== BT_2834 – Peptidyl-dipeptidase in Bacteroides thetaiotaomicron ==

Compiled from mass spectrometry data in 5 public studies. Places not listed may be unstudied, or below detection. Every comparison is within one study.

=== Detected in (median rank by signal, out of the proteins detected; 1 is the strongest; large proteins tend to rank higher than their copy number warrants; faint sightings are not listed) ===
• cultured cells; #880 of 1900 (4 studies, 860 to 1000)
• cultured cells (Bacteroides thetaiotaomicron with Agathobacter rectalis); #930 of 2000 (1 study)

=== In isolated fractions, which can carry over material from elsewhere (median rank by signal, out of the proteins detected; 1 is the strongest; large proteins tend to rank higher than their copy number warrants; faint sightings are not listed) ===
• cultured cells, membranes; #240 of 3200 (1 study)

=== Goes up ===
• Bacteroides thetaiotaomicron VPI-5482 cultures in minimal medium | mucin vs glucose as sole carbon source | 1.7x (n=3)
• Bacteroides thetaiotaomicron VPI-5482 cultures in minimal medium | soy protein vs glucose as sole carbon source | 2x (n=3)
• whole cells of Bacteroides thetaiotaomicron VPI-5482 | rokA (glucokinase) deletion vs wild type | 2.3x (n=5)
• whole cells of Bacteroides thetaiotaomicron VPI-5482 | rokA deletion in ppGpp0 background vs ppGpp0 alone | 2.8x (n=6)